== Adrenodoxin, mitochondrial (Fdx1) in Rattus norvegicus ==

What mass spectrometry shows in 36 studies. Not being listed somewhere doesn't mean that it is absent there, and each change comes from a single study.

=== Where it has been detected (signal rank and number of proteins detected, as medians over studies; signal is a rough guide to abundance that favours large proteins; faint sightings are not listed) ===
- kidney tubules	rank 780 of 5900 (1 study)
- glomerulus	rank 830 of 6200 (1 study)
- ovary	rank 680 of 2400 (1 study)
- liver	rank 890 of 3300 (11 studies, middle half 720 to 1100)
- atrial cardiomyocytes	rank 1000 of 4400 (1 study)
- heart	rank 1100 of 4200 (9 studies, middle half 770 to 1300)
- testis	rank 1000 of 3000 (4 studies, 860 to 1100)
- cardiomyocytes	rank 1400 of 4700 (2 studies, 850 to 1900)
- primary hepatocytes	rank 920 of 2200 (1 study)
- heart ventricle	rank 1000 of 2100 (1 study)
- spermatocytes	rank 1600 of 4300 (1 study)
- kidney	rank 1600 of 4000 (6 studies, 1200 to 3000)
- right ventricle	rank 2100 of 5300 (1 study)
- left ventricle	rank 2100 of 5400 (1 study)
- spermatids	rank 1900 of 4200 (1 study)
- Sertoli cells	rank 1900 of 4400 (1 study)
- heart left ventricle	rank 1800 of 3400 (1 study)
- lung	rank 2200 of 3900 (2 studies, 1800 to 2700)
- skeletal muscle	rank 2400 of 3400 (1 study)
- right atrium	rank 3200 of 5700 (1 study)
- cerebellar white matter	rank 3000 of 4900 (1 study)
- left atrium	rank 3500 of 5600 (1 study)
- spinal cord	rank 3600 of 5700 (2 studies, 2800 to 4300)
- hippocampus	rank 4700 of 8500 (2 studies, 4400 to 5000)

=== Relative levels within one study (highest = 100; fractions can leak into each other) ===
- left ventricle 100, right ventricle 85, right atrium 32, left atrium 22
- liver 100, heart 76, testis 56, kidney 39, down to brain 6
- testis 100, kidney 67, lung 20, skeletal muscle 20
- microvascular fragment spheroids 100, tumor cell spheroids 63, angiotumoroids 30

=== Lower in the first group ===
- angiotumoroids of primary rat breast tumor cells co-cultured with adipose-derived microvascular fragments in low-attachment culture vs spheroids of primary rat breast tumor cells grown in low-attachment culture; angiotumoroid (tumor cells plus microvascular fragments) vs tumor cell spheroid: 2.1× (n=4)
- angiotumoroids of primary rat breast tumor cells co-cultured with adipose-derived microvascular fragments in low-attachment culture vs spheroids of rat adipose-derived microvascular fragments grown in low-attachment culture; angiotumoroid (tumor cells plus microvascular fragments) vs microvascular fragment spheroid: 3.2× (n=4)
- primary cells from DMBA-induced mammary tumours of female Wistar rats, expanded in culture; 3D spheroid culture vs 2D monolayer culture: 2.2× (n=5)

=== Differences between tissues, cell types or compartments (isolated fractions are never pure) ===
- Rattus norvegicus; brain vs liver: quantified only in liver (n=3)
- Rattus norvegicus; kidney vs liver: 1.5× lower (n=3)
- heart tissue of rats; left atrium vs left ventricle: 3.3× lower (n=3)
- Rattus norvegicus; liver vs brain: 17× higher (n=8, technical repeats)
- Rattus norvegicus; lung vs kidney: 3.5× lower (n=4)
- Rattus norvegicus; skeletal muscle vs liver, both fresh frozen: 2.8× lower (n=4)
- heart tissue of rats; right atrium vs right ventricle: 2.6× lower (n=3)
- Rattus norvegicus; skeletal muscle vs heart: 2.8× lower (n=8, technical repeats)
- Rattus norvegicus; leg muscle vs kidney: 3× lower (n=4)
- Rattus norvegicus; testis vs liver, both fresh frozen: 1.5× lower (n=4)
- Rattus norvegicus; testis vs kidney: 1.5× higher (n=4)